## OLFML2B, Olfactomedin-like protein 2B, Homo sapiens [Q68BL8]

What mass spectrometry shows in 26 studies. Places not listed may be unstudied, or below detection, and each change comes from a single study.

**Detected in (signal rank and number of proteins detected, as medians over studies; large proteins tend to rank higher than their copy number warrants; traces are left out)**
- choroid plexus organoids	no. 3400 of 6300 (1 study)
- temporal artery	no. 2800 of 4200 (1 study)
- metastatic pancreatic ductal adenocarcinoma tumor	no. 4700 of 7000 (1 study)
- COR-L24 cells	no. 5300 of 8500 (1 study)
- iPSC-derived astrocytes (Homo sapiens with JC polyomavirus)	no. 5300 of 7600 (1 study)

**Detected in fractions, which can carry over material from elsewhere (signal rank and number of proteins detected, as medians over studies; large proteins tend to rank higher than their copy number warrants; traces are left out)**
- stem cells from human exfoliated deciduous teeth, culture medium	no. 130 of 2100 (1 study)
- iPSC-derived astrocytes, culture medium	no. 160 of 3100 (1 study)
- bone marrow mesenchymal stromal cells, culture medium	no. 140 of 1900 (1 study)
- dental pulp stem cells, culture medium	no. 190 of 2300 (1 study)
- osteochondral explant culture medium, culture medium	no. 120 of 450 (1 study)
- breast fibroblasts, extracellular vesicles	no. 310 of 1900 (1 study)
- myotubes, culture medium	no. 490 of 2500 (1 study)
- MDA-MB-231 cells, extracellular vesicles	no. 460 of 1900 (1 study)
- ASC52telo cells, extracellular vesicles	no. 700 of 3700 (1 study)

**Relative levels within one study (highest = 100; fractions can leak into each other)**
- HCC1187 cells 100, HCC70 cells 59, BT-549 cells 51, HCC1937 cells 51, down to LCC2 cells 40
- MDA-MB-157 cells 100, HCC38 cells 28, HCC1143 cells 23, SUM149PT cells 19, down to HCC1419 cells 13

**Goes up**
- osteogenic induction for 14 days vs growth medium (day 0), control shRNA cells — human ASC/TERT1 adipose-derived mesenchymal stem cells carrying a control shRNA vector — 2.8x (n=3)
- CHIR99021 vs untreated — concentrated conditioned medium of human bone marrow-derived multipotent stromal cells cultured in serum-free medium — 1.6x (n=4)
- CHIR99021 plus IFN-gamma vs untreated — concentrated conditioned medium of human bone marrow-derived multipotent stromal cells cultured in serum-free medium — 1.7x (n=4)
- subarachnoid hemorrhage vs control — cerebrospinal fluid from human patients — 3.4x (n=4)
- day 1 vs day 0 of neuronal differentiation — H9 human embryonic stem cells differentiating into induced neurons by NGN2 induction — 1.8x (n=2)
- day 3 of neuronal differentiation vs undifferentiated iPSCs — human KOLF2.1J iPSCs differentiated into neurons in culture — 3.5x (n=5)
- day 7 of neuronal differentiation vs undifferentiated iPSCs — human KOLF2.1J iPSCs differentiated into neurons in culture — 4.5x (n=5)
- day 10 of neuronal differentiation vs undifferentiated iPSCs — human KOLF2.1J iPSCs differentiated into neurons in culture — 2.1x (n=5)
- day 14 of neuronal differentiation vs undifferentiated iPSCs — human KOLF2.1J iPSCs differentiated into neurons in culture — 1.9x (n=5); this study has 2 more such comparisons
- TGF-β1 (24 h) vs untreated — culture medium of human kidney PDGFRβ+ mesenchymal cells — 2.2x (n=3)
- TGF-β1 (48 h) vs untreated — culture medium of human kidney PDGFRβ+ mesenchymal cells — 2.8x (n=3)
- TGF-β1 (72 h) vs untreated — culture medium of human kidney PDGFRβ+ mesenchymal cells — 3x (n=3)
- TGF-β1 (96 h) vs untreated — culture medium of human kidney PDGFRβ+ mesenchymal cells — 2.4x (n=3)
- differentiation day 1 (24 h) vs proliferating myoblasts (day -1) — immortalized human KM155C25 skeletal muscle satellite cells — 1.3x (n=3)
- differentiation day 2 (48 h) vs proliferating myoblasts (day -1) — immortalized human KM155C25 skeletal muscle satellite cells — 1.7x (n=3)
- differentiation day 3 (72 h) vs proliferating myoblasts (day -1) — immortalized human KM155C25 skeletal muscle satellite cells — 1.4x (n=3)
- day 10 vs day 1 of differentiation, without IGF1 — primary human myotubes differentiated in culture from skeletal muscle myoblasts in serum-free medium — 1.6x (n=4)

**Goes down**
- term vs second trimester gestation — extracellular vesicles isolated from human amniotic fluid — 3.7x (n=6)
- triple-negative breast tumor vs matched adjacent non-tumor tissue — surgically resected breast tissue from patients with triple-negative breast cancer — 9.2x (n=9)
- day 4 vs day 0 of neuronal differentiation — H9 human embryonic stem cells differentiating into induced neurons by NGN2 induction — 2x (n=2)
- day 6 vs day 0 of neuronal differentiation — H9 human embryonic stem cells differentiating into induced neurons by NGN2 induction — 1.6x (n=2)
- iPSC 201B7 vs parental dermal fibroblasts — human induced pluripotent stem cells 201B7 vs human dermal fibroblasts HDF1388 in culture — quantified only in Fibroblasts (n=3)
- TNFα and IL-1β stimulation (14 days) vs unstimulated — small extracellular vesicles from the supernatant of human iPSC-derived astrocytes — 2.5x (n=5)
- IGF1 supplementation vs none, day 9 of differentiation — primary human myotubes differentiated in culture from skeletal muscle myoblasts in serum-free medium — 1.7x (n=4)
- TGFb1 (20 ng/ml, 5 h) vs untreated, both with SETDB1 knockdown — conditioned medium of immortalized Duchenne muscular dystrophy human myotubes — 1.8x (n=3)
- differentiation for 10 days vs undifferentiated, wild type — human SH-SY5Y neuroblastoma cells — 1.6x (n=3)

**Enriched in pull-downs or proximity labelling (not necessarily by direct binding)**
- nanoparticle set B enrichment vs no nanoparticles — human cerebrospinal fluid peptides in the flow-through of mixed-mode anion exchange glycopeptide enrichment — 4.5x (n=2)